# Bacillus subtilis pyrC Dihydroorotase

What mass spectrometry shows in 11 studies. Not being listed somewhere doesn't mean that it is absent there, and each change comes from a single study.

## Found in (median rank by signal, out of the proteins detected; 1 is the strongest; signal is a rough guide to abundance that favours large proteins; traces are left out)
* pellicle biofilm: rank 210 of 2500 (1 study)
* cultured cells: rank 200 of 1600 (6 studies, 160 to 1500)
* spores: rank 850 of 1800 (1 study)
* spores and germinating cells: rank 890 of 1500 (1 study)

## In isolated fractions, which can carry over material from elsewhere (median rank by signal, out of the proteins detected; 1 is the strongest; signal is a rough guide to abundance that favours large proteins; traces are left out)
* cultured cells, cytosol: rank 230 of 930 (2 studies, 180 to 280)

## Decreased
* transition phase vs late exponential phase, wild type [Bacillus subtilis 168 cells grown in LB]: 1.8-fold (n=4)